Lrrc16a, Leucine-rich repeat-containing protein 16A in Mus musculus

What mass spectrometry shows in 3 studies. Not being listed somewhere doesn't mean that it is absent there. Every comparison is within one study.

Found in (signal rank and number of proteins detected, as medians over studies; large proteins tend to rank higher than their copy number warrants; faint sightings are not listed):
* cortical astrocytes [#3400 of 6500 (1 study)]

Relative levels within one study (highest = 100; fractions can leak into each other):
* brain 100, kidney 97, liver 41

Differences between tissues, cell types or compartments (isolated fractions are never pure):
* liver vs brain [Mus musculus]: 2.4-fold lower (n=2)

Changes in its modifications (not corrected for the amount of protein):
* S1285 phosphorylation (D3Z030): insulin stimulation vs no insulin, both untreated [3T3-L1 adipocytes differentiated in culture from fibroblasts]: quantified only in control insulin (n=4)